Title: Rattus norvegicus Exosc9 (Exosome complex component RRP45) [Q4QR75]

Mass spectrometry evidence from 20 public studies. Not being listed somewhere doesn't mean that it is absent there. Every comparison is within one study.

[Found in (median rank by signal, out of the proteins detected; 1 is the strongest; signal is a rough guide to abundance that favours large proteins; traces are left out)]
• heart primordium | rank 1400 of 7200 (1 study)
• primitive heart tube | rank 1800 of 7100 (1 study)
• heart ventricle | rank 1000 of 2100 (1 study)
• R28 cells | rank 1600 of 4200 (1 study)
• thymus | rank 1800 of 3800 (1 study)
• PC12 cells | rank 1600 of 2900 (2 studies, 1100 to 2100)
• INS-1 832/13 cells | rank 1900 of 3200 (1 study)
• cultured neuronal cells | rank 3000 of 6300 (1 study)
• neurointermediate lobe of pituitary | rank 3200 of 7400 (2 studies, 2200 to 4300)
• NR8383 cells | rank 3100 of 6000 (1 study)
• INS-1E cells | rank 4200 of 10000 (1 study)
• testis | rank 3200 of 5600 (1 study)
• spinal cord | rank 3500 of 6000 (2 studies, 2900 to 4000)
• heart | rank 3800 of 6500 (2 studies, 3500 to 4200)
• bone marrow mesenchymal stromal cells | rank 4200 of 7300 (1 study)
• kidney | rank 4700 of 7600 (2 studies, 3800 to 5500)

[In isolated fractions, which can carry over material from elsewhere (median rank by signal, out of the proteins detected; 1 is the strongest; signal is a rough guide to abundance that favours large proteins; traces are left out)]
• INS-1E cells, nucleus | rank 1700 of 9300 (1 study)

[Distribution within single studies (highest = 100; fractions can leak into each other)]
• fractions of INS-1E cells: nucleus 100, membranes 22, whole 20, cytoplasm 13

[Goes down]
• angiotumoroids of primary rat breast tumor cells co-cultured with adipose-derived microvascular fragments in low-attachment culture vs spheroids of rat adipose-derived microvascular fragments grown in low-attachment culture | angiotumoroid (tumor cells plus microvascular fragments) vs microvascular fragment spheroid | 1.7x (n=4)

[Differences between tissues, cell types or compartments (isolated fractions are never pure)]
• Rattus norvegicus INS-1E cells | cytoplasm vs total lysate | 2x lower (n=3)
• Rattus norvegicus INS-1E cells | nucleus vs total lysate | 4.2x higher (n=3)